KL Klotho in Homo sapiens

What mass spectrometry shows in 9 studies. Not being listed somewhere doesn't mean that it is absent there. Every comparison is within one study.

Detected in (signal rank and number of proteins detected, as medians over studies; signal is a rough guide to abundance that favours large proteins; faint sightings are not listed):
- urine	rank 1000 of 2000 (3 studies, 620 to 1800)
- dermal fibroblasts	rank 2800 of 7500 (2 studies, 1500 to 4000)
- sperm	rank 3700 of 6800 (2 studies, 2800 to 4600)
- kidney	rank 4400 of 6400 (1 study)

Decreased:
- 3D bioreactor vs 2D plate culture, exomeres — conditioned medium of human DiFi colorectal cancer cells — quantified only in Exomere 2D (n=3)
- 3D bioreactor vs 2D plate culture, supermeres — conditioned medium of human DiFi colorectal cancer cells — quantified only in Supermere 2D (n=3)
- iPSC 201B7 vs parental dermal fibroblasts — human induced pluripotent stem cells 201B7 vs human dermal fibroblasts HDF1388 in culture — quantified only in Fibroblasts (n=3)